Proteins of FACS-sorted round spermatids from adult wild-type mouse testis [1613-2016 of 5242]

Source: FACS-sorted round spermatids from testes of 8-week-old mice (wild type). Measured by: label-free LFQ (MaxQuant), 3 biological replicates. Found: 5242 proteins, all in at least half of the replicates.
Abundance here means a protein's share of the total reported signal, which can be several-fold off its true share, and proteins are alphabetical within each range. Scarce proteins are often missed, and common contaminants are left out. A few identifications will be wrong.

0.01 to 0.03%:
gene,protein_name
Abca5,Cholesterol transporter ABCA5
Acat2,"Acetyl-CoA acetyltransferase, cytosolic"
Acsbg1,Long-chain-fatty-acid--CoA ligase ACSBG1
Actl7a,Actin-like protein 7A
Actr1b,Beta-centractin
Actrt2,Actin-related protein T2
Agk,"Acylglycerol kinase, mitochondrial"
Ak8,Adenylate kinase 8
Akap8,A-kinase anchor protein 8
Aldh16a1,Aldehyde dehydrogenase family 16 member A1
Aldh6a1,"Methylmalonate-semialdehyde/malonate-semialdehyde dehydrogenase [acylating], mitochondrial"
Allc,Probable inactive allantoicase
Ankrd42,Ankyrin repeat domain-containing protein 42
Ap2s1,AP-2 complex subunit sigma
Arfgap2,ADP-ribosylation factor GTPase-activating protein 2
Arfgap3,ADP-ribosylation factor GTPase-activating protein 3
Arhgap29,Rho GTPase-activating protein 29
Arl6,ADP-ribosylation factor-like protein 6
Atad1,Outer mitochondrial transmembrane helix translocase
Atad3a,ATPase family AAA domain-containing protein 3A
Atp6v1c1,V-type proton ATPase subunit C 1
Atp6v1e2,V-type proton ATPase subunit E 2
Atp6v1f,V-type proton ATPase subunit F
Atp6v1h,V-type proton ATPase subunit H
Atxn7l3b,Ataxin-7-like protein 3B
Bad,Bcl2-associated agonist of cell death
Bag5,BAG family molecular chaperone regulator 5
Banf2,Barrier-to-autointegration factor-like protein
Bax,Apoptosis regulator BAX
Baz1a,Bromodomain adjacent to zinc finger domain protein 1A
Baz1b,Tyrosine-protein kinase BAZ1B
Bcap31,B-cell receptor-associated protein 31
Bcat2,"Branched-chain-amino-acid aminotransferase, mitochondrial"
Bin2,Bridging integrator 2
Bola3,BolA-like protein 3
Bpgm,Bisphosphoglycerate mutase
Calu,Calumenin
Catsperb,Cation channel sperm-associated auxiliary subunit beta
Cc2d1b,Coiled-coil and C2 domain-containing protein 1B
Ccdc12,Coiled-coil domain-containing protein 12
Cdk7,Cyclin-dependent kinase 7
Cep131,Centrosomal protein of 131 kDa
Cetn1,Centrin-1
Cfap57,Cilia- and flagella-associated protein 57
Cfdp1,Craniofacial development protein 1
Cgn,Cingulin
Chchd3,MICOS complex subunit Mic19
Chordc1,Cysteine and histidine-rich domain-containing protein 1
Ckap5,Cytoskeleton-associated protein 5
Clpp,"ATP-dependent Clp protease proteolytic subunit, mitochondrial"
Cnot1,CCR4-NOT transcription complex subunit 1
Cog2,Conserved oligomeric Golgi complex subunit 2
Copg1,Coatomer subunit gamma-1
Cotl1,Coactosin-like protein
Cpsf7,Cleavage and polyadenylation specificity factor subunit 7
Cracd,Capping protein-inhibiting regulator of actin dynamics
Csnk2a1,Casein kinase II subunit alpha
Ctnnbl1,Beta-catenin-like protein 1
Ctsb,Cathepsin B
Cttn,Src substrate cortactin
Cul2,Cullin-2
Dcakd,Dephospho-CoA kinase domain-containing protein
Ddah2,Putative hydrolase DDAH2
Ddhd1,Phospholipase DDHD1
Ddrgk1,DDRGK domain-containing protein 1
Dek,Protein DEK
Denr,Density-regulated protein
Dhrs1,Dehydrogenase/reductase SDR family member 1
Dnah1,Dynein axonemal heavy chain 1
Dnajc16,DnaJ homolog subfamily C member 16
Dnajc8,DnaJ homolog subfamily C member 8
Dstn,Destrin
Echs1,"Enoyl-CoA hydratase, mitochondrial"
Eef1e1,Eukaryotic translation elongation factor 1 epsilon-1
Eefsec,Selenocysteine-specific elongation factor
Enah,Protein enabled homolog
Entpd2,Ectonucleoside triphosphate diphosphohydrolase 2
Fam170b,Protein FAM170B
Fkbp8,Peptidyl-prolyl cis-trans isomerase FKBP8
Flywch1,FLYWCH-type zinc finger-containing protein 1
Fsip1,Fibrous sheath-interacting protein 1
Fxr2,RNA-binding protein FXR2
Fyco1,FYVE and coiled-coil domain-containing protein 1
G3bp2,Ras GTPase-activating protein-binding protein 2
Gamt,Guanidinoacetate N-methyltransferase
Gdi1,Rab GDP dissociation inhibitor alpha
Gemin5,Gem-associated protein 5
Ggct,Gamma-glutamylcyclotransferase
Glrx5,"Glutaredoxin-related protein 5, mitochondrial"
Glt8d1,Glycosyltransferase 8 domain-containing protein 1
Gnao1,Guanine nucleotide-binding protein G(o) subunit alpha
Gnb2,Guanine nucleotide-binding protein G(I)/G(S)/G(T) subunit beta-2
Golga3,Golgin subfamily A member 3
Gpd2,"Glycerol-3-phosphate dehydrogenase, mitochondrial"
Grpel1,"GrpE protein homolog 1, mitochondrial"
Gtf2i,General transcription factor II-I
H2ab1,Histone H2A-Bbd type 1
Hat1,Histone acetyltransferase type B catalytic subunit
Hdlbp,Vigilin
Hint2,Adenosine 5'-monophosphoramidase HINT2
Hipk4,Homeodomain-interacting protein kinase 4
Hk1,Hexokinase-1
Hm13,Signal peptide peptidase
Hsd17b10,3-hydroxyacyl-CoA dehydrogenase type-2
Hsd17b8,(3R)-3-hydroxyacyl-CoA dehydrogenase
Hspa14,Heat shock 70 kDa protein 14
Ide,Insulin-degrading enzyme
Ift25,Intraflagellar transport protein 25 homolog
Ift80,Intraflagellar transport protein 80 homolog
Igbp1b,Immunoglobulin-binding protein 1b
Il4i1,L-amino-acid oxidase
Insl6,Insulin-like peptide INSL6
Iqgap1,Ras GTPase-activating-like protein IQGAP1
Jagn1,Protein jagunal homolog 1
Jpt2,Jupiter microtubule associated homolog 2
Katnb1,Katanin p80 WD40 repeat-containing subunit B1
Kctd19,BTB/POZ domain-containing protein KCTD19
Kif3a,Kinesin-like protein KIF3A
Kif9,Kinesin-like protein KIF9
Kifap3,Kinesin-associated protein 3
Klhl10,Kelch-like protein 10
Lnpk,Endoplasmic reticulum junction formation protein lunapark
Lrpprc,"Leucine-rich PPR motif-containing protein, mitochondrial"
M6pr,Cation-dependent mannose-6-phosphate receptor
Mageb4,Melanoma-associated antigen B4
Mapk3,Mitogen-activated protein kinase 3
Mcm2,DNA replication licensing factor MCM2
Me2,"NAD-dependent malic enzyme, mitochondrial"
Morc2a,ATPase MORC2A
Mprip,Myosin phosphatase Rho-interacting protein
Mrgbp,MRG/MORF4L-binding protein
Msto1,Protein misato homolog 1
Mtmr9,Myotubularin-related protein 9
Myh9,Myosin-9
Myl12b,Myosin regulatory light chain 12B
Naa11,N-alpha-acetyltransferase 11
Naa35,"N-alpha-acetyltransferase 35, NatC auxiliary subunit"
Naxd,ATP-dependent (S)-NAD(P)H-hydrate dehydratase
Nck1,SH2/SH3 adapter protein Nck1
Ndufa10,"NADH dehydrogenase [ubiquinone] 1 alpha subcomplex subunit 10, mitochondrial"
Ndufb1,NADH dehydrogenase [ubiquinone] 1 beta subcomplex subunit 1
Ndufb3,NADH dehydrogenase [ubiquinone] 1 beta subcomplex subunit 3
Ndufs4,"NADH dehydrogenase [ubiquinone] iron-sulfur protein 4, mitochondrial"
Ninl,Ninein-like protein
Nit2,Omega-amidase NIT2
Nln,"Neurolysin, mitochondrial"
Nrbp1,Nuclear receptor-binding protein
Nsf,Vesicle-fusing ATPase
Nudcd3,NudC domain-containing protein 3
Numa1,Nuclear mitotic apparatus protein 1
Nup214,Nuclear pore complex protein Nup214
Nup54,Nuclear pore complex protein Nup54
Nup62,Nuclear pore glycoprotein p62
Ogdh,2-oxoglutarate dehydrogenase complex component E1
Osbp2,Oxysterol-binding protein 2
Osbpl1a,Oxysterol-binding protein-related protein 1
Pacs1,Phosphofurin acidic cluster sorting protein 1
Pacsin2,Protein kinase C and casein kinase substrate in neurons protein 2
Pak2,Serine/threonine-protein kinase PAK 2
Pdcd11,Protein RRP5 homolog
Pdcd6,Programmed cell death protein 6
Pfas,Phosphoribosylformylglycinamidine synthase
Pfdn2,Prefoldin subunit 2
Pfdn5,Prefoldin subunit 5
Pgm1,Phosphoglucomutase-1
Phyhipl,Phytanoyl-CoA hydroxylase-interacting protein-like
Picalm,Phosphatidylinositol-binding clathrin assembly protein
Plpbp,Pyridoxal phosphate homeostasis protein
Pmm2,Phosphomannomutase 2
Pmpcb,Mitochondrial-processing peptidase subunit beta
Pnp,Purine nucleoside phosphorylase
Polr2b,DNA-directed RNA polymerase II subunit RPB2
Ppp1r8,Nuclear inhibitor of protein phosphatase 1
Ppp4r1,Serine/threonine-protein phosphatase 4 regulatory subunit 1
Preb,Guanine nucleotide-exchange factor SEC12
Prss37,Probable inactive serine protease 37
Prss44,Serine protease 44
Psap,Prosaposin
Ptrh2,"Peptidyl-tRNA hydrolase 2, mitochondrial"
Pura,Transcriptional activator protein Pur-alpha
Rabepk,Rab9 effector protein with kelch motifs
Rabgap1l,Rab GTPase-activating protein 1-like
Rac1/Rac3,Ras-related C3 botulinum toxin substrate 1
Rap1b,Ras-related protein Rap-1b
Rcc1,Regulator of chromosome condensation
Rela,Transcription factor p65
Rfc2,Replication factor C subunit 2
Rhbdd1,Rhomboid-related protein 4
Rhbdd3,Rhomboid domain-containing protein 3
Rheb,GTP-binding protein Rheb
Rnf7,RING-box protein 2
Rpap3,RNA polymerase II-associated protein 3
Rpl14,Large ribosomal subunit protein eL14
Rpl18,Large ribosomal subunit protein eL18
Rpl28,Large ribosomal subunit protein eL28
Rpl29,Large ribosomal subunit protein eL29
Rpl35a,Large ribosomal subunit protein eL33
Rtn1,Reticulon-1
Sap18,Histone deacetylase complex subunit SAP18
Sars1,"Serine--tRNA ligase, cytoplasmic"
Sart1,U4/U6.U5 tri-snRNP-associated protein 1
Scamp1,Secretory carrier-associated membrane protein 1
Scyl1,N-terminal kinase-like protein
Sec61a1,Protein transport protein Sec61 subunit alpha isoform 1
Selenof,Selenoprotein F
Septin5,Septin-5
Sf3a2,Splicing factor 3A subunit 2
Sfn,14-3-3 protein sigma
Slc7a5,Large neutral amino acids transporter small subunit 1
Smc1b,Structural maintenance of chromosomes protein 1B
Smc6,Structural maintenance of chromosomes protein 6
Smpd5,Sphingomyelin phosphodiesterase 5
Snx1,Sorting nexin-1
Spag7,Sperm-associated antigen 7
Spata19,"Spermatogenesis-associated protein 19, mitochondrial"
Spcs1,Signal peptidase complex subunit 1
Sra1,Steroid receptor RNA activator 1
Srp14,Signal recognition particle 14 kDa protein
Srp54,Signal recognition particle subunit SRP54
Srsf6,Serine/arginine-rich splicing factor 6
Stambpl1,AMSH-like protease
Stk11,Serine/threonine-protein kinase STK11
Stom,Stomatin
Stxbp2,Syntaxin-binding protein 2
Sumo1,Small ubiquitin-related modifier 1
Syap1,Synapse-associated protein 1
Syce1l,Synaptonemal complex central element protein 1-like
Sympk,Symplekin
Taf7l,Transcription initiation factor TFIID subunit 7-like
Tars1,"Threonine--tRNA ligase 1, cytoplasmic"
Tbp/Tbpl2,TATA-box-binding protein
Tbpl1,TATA box-binding protein-like 1
Them4,Acyl-coenzyme A thioesterase THEM4
Thumpd1,THUMP domain-containing protein 1
Tial1,Nucleolysin TIAR
Timm23,Mitochondrial import inner membrane translocase subunit Tim23
Tktl1,Transketolase-like protein 1
Tln2,Talin-2
Tmem33,Transmembrane protein 33
Tprg1l,Tumor protein p63-regulated gene 1-like protein
Twf1,Twinfilin-1
Ube4b,Ubiquitin conjugation factor E4 B
Ubl4a,Ubiquitin-like protein 4A
Ublcp1,Ubiquitin-like domain-containing CTD phosphatase 1
Ubr7,Putative E3 ubiquitin-protein ligase UBR7
Usp9x,Ubiquitin carboxyl-terminal hydrolase 9X
Vbp1,Prefoldin subunit 3
Virma,Protein virilizer homolog
Vma21,Vacuolar ATPase assembly integral membrane protein Vma21
Wac,WW domain-containing adapter protein with coiled-coil
Wdr37,WD repeat-containing protein 37
Xpo7,Exportin-7
Xrcc1,DNA repair protein XRCC1
Xrcc4,DNA repair protein XRCC4

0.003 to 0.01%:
gene_name,protein_name
Abhd14a,Protein ABHD14A
Acadl,"Long-chain specific acyl-CoA dehydrogenase, mitochondrial"
Actr2,Actin-related protein 2
Aldh1l1,Cytosolic 10-formyltetrahydrofolate dehydrogenase
Ankfy1,Rabankyrin-5
Ankrd13a,Ankyrin repeat domain-containing protein 13A
Ano10,Anoctamin-10
Anxa5,Annexin A5
Ap3d1,AP-3 complex subunit delta-1
Ap3m1,AP-3 complex subunit mu-1
Arfgef2,Brefeldin A-inhibited guanine nucleotide-exchange protein 2
Armc8,Armadillo repeat-containing protein 8
Asph,Aspartyl/asparaginyl beta-hydroxylase
Atl1,Atlastin-1
Bag1,BAG family molecular chaperone regulator 1
Bet1,BET1 homolog
Bzw1,eIF5-mimic protein 2
Card14,Caspase recruitment domain-containing protein 14
Ccdc13,Coiled-coil domain-containing protein 13
Cdc42bpb,Serine/threonine-protein kinase MRCK beta
Cds1,Phosphatidate cytidylyltransferase 1
Cep55,Centrosomal protein of 55 kDa
Cfap418,Cilia- and flagella-associated protein 418
Chchd4,Mitochondrial intermembrane space import and assembly protein 40
Chmp6,Charged multivesicular body protein 6
Chn1,N-chimaerin
Clint1,Clathrin interactor 1
Cnot11,CCR4-NOT transcription complex subunit 11
Cnot9,CCR4-NOT transcription complex subunit 9
Cog3,Conserved oligomeric Golgi complex subunit 3
Cog4,Conserved oligomeric Golgi complex subunit 4
Daxx,Death domain-associated protein 6
Dcaf8,DDB1- and CUL4-associated factor 8
Dctpp1,dCTP pyrophosphatase 1
Dhrs4,Dehydrogenase/reductase SDR family member 4
Dnaaf2,Protein kintoun
Dnajc11,DnaJ homolog subfamily C member 11
Dnttip1,Deoxynucleotidyltransferase terminal-interacting protein 1
Dus3l,tRNA-dihydrouridine(47) synthase [NAD(P)(+)]-like
Ebp,"3-beta-hydroxysteroid-Delta(8),Delta(7)-isomerase"
Efhd2,EF-hand domain-containing protein D2
Eif2b5,Translation initiation factor eIF2B subunit epsilon
Erlec1,Endoplasmic reticulum lectin 1
Exd2,Exonuclease 3'-5' domain-containing protein 2
Gas2l1,GAS2-like protein 1
Git1,ARF GTPase-activating protein GIT1
Glud1,"Glutamate dehydrogenase 1, mitochondrial"
Golm2,Protein GOLM2
Gopc,Golgi-associated PDZ and coiled-coil motif-containing protein
Gstt2,Glutathione S-transferase theta-2
Hells,Lymphocyte-specific helicase
Herc4,Probable E3 ubiquitin-protein ligase HERC4
Hmbs,Porphobilinogen deaminase
Hmgcs2,"Hydroxymethylglutaryl-CoA synthase, mitochondrial"
Htatip2,Protein HTATIP2
Huwe1,E3 ubiquitin-protein ligase HUWE1
Ik,Protein Red
Kgd4,Alpha-ketoglutarate dehydrogenase component 4
Kiaa2013,Uncharacterized protein KIAA2013
Kifbp,KIF-binding protein
Lmna,Prelamin-A/C
Lrrc47,Leucine-rich repeat-containing protein 47
Mad2l1,Mitotic spindle assembly checkpoint protein MAD2A
Man2c1,Alpha-mannosidase 2C1
Mapk1,Mitogen-activated protein kinase 1
Marcksl1,MARCKS-related protein
Mex3d,RNA-binding protein MEX3D
Mindy3,Ubiquitin carboxyl-terminal hydrolase MINDY-3
Mogs,Mannosyl-oligosaccharide glucosidase
Mrpl22,Large ribosomal subunit protein uL22m
Mrps7,Small ribosomal subunit protein uS7m
Mtatp8,ATP synthase F(0) complex subunit 8
Mtx2,Metaxin-2
Naa15,"N-alpha-acetyltransferase 15, NatA auxiliary subunit"
Napg,Gamma-soluble NSF attachment protein
Nelfe,Negative elongation factor E
Nfs1,Cysteine desulfurase
Nmd3,60S ribosomal export protein NMD3
Nme7,Nucleoside diphosphate kinase homolog 7
Npepps,Puromycin-sensitive aminopeptidase
Oxr1,Oxidation resistance protein 1
Pank2,"Pantothenate kinase 2, mitochondrial"
Pds5b,Sister chromatid cohesion protein PDS5 homolog B
Pelp1,"Proline-, glutamic acid- and leucine-rich protein 1"
Pggt1b,Geranylgeranyl transferase type-1 subunit beta
Phgdh,D-3-phosphoglycerate dehydrogenase
Pigk,GPI-anchor transamidase
Pin4,Peptidyl-prolyl cis-trans isomerase NIMA-interacting 4
Plbd2,Putative phospholipase B-like 2
Plp2,Proteolipid protein 2
Polr2d,DNA-directed RNA polymerase II subunit RPB4
Ppp6r3,Serine/threonine-protein phosphatase 6 regulatory subunit 3
Prdx3,"Thioredoxin-dependent peroxide reductase, mitochondrial"
Prkar2a,cAMP-dependent protein kinase type II-alpha regulatory subunit
Prpf4,U4/U6 small nuclear ribonucleoprotein Prp4
Psme3ip1,PSME3-interacting protein
Ptpdc1,Protein tyrosine phosphatase domain-containing protein 1
Rab10,Ras-related protein Rab-10
Ralgapa1,Ral GTPase-activating protein subunit alpha-1
Rars2,"Probable arginine--tRNA ligase, mitochondrial"
Rbbp6,E3 ubiquitin-protein ligase RBBP6
Rbm17,Splicing factor 45
Rbm25,RNA-binding protein 25
Rbm3,RNA-binding protein 3
Rbm46,Probable RNA-binding protein 46
Rdx,Radixin
Sec61g,Protein transport protein Sec61 subunit gamma
Sgta,Small glutamine-rich tetratricopeptide repeat-containing protein alpha
Skic8,Superkiller complex protein 8
Slc25a10,Mitochondrial dicarboxylate carrier
Slc25a17,Peroxisomal membrane protein PMP34
Smn1,Survival motor neuron protein
Snw1,SNW domain-containing protein 1
Snx2,Sorting nexin-2
Snx6,Sorting nexin-6
Spaca4,Sperm acrosome membrane-associated protein 4
Spaca5,Sperm acrosome-associated protein 5
Spag4,Sperm-associated antigen 4 protein
Spag6,Sperm-associated antigen 6
Sppl2a,Signal peptide peptidase-like 2A
Sppl2b,Signal peptide peptidase-like 2B
Srsf4,Serine/arginine-rich splicing factor 4
Stambp,STAM-binding protein
Strada,STE20-related kinase adapter protein alpha
Tcte1,Dynein regulatory complex subunit 5
Tdrd9,ATP-dependent RNA helicase TDRD9
Tekt2,Tektin-2
Tex14,Inactive serine/threonine-protein kinase TEX14
Timm8b,Mitochondrial import inner membrane translocase subunit Tim8 B
Timm9,Mitochondrial import inner membrane translocase subunit Tim9
Tmem230,Transmembrane protein 230
Tmod3,Tropomodulin-3
Trappc3,Trafficking protein particle complex subunit 3
Ttc4,Tetratricopeptide repeat protein 4
Ubac1,Ubiquitin-associated domain-containing protein 1
Ubac2,Ubiquitin-associated domain-containing protein 2
Ube2z,Ubiquitin-conjugating enzyme E2 Z
Ube3a,Ubiquitin-protein ligase E3A
Ubxn7,UBX domain-containing protein 7
Ufm1,Ubiquitin-fold modifier 1
Umps,Uridine 5'-monophosphate synthase
Urb1,Nucleolar pre-ribosomal-associated protein 1
Vamp4,Vesicle-associated membrane protein 4
Vcl,Vinculin
Vps33a,Vacuolar protein sorting-associated protein 33A
Wdhd1,WD repeat and HMG-box DNA-binding protein 1
Wdr82,WD repeat-containing protein 82
Yrdc,Threonylcarbamoyl-AMP synthase
Zcchc8,Zinc finger CCHC domain-containing protein 8
Znf541,Zinc finger protein 541